**Human platelet proteome after the BTK degrader DD-04-15 versus vehicle**

Human platelet-rich plasma was incubated for 20 hours at 30 °C with 3 µM DD-04-15 or with DMSO, and the platelets were then washed and lysed. DD-04-15 is a proteolysis-targeting chimera that recruits the cereblon E3 ubiquitin ligase to Bruton's tyrosine kinase (BTK), leading to its proteasomal degradation. In platelets BTK relays signals from the collagen receptor GPVI.

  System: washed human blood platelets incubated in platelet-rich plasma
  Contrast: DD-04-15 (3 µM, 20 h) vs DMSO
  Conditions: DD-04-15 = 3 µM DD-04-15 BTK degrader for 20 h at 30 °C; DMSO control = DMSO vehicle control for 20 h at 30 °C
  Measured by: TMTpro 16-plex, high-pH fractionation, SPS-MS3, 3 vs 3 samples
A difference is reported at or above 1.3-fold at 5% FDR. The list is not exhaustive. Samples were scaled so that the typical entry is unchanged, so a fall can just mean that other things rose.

Of 4113 proteins tested, none was higher and 1 lower in “DD-04-15” than in “DMSO control”.

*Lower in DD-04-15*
BTK: 9.6-fold, q=0.0006.

BTK decreases about 10-fold, so this compound acts on its intended target in platelets. Because platelets lack a nucleus, they have little capacity to replace the degraded kinase.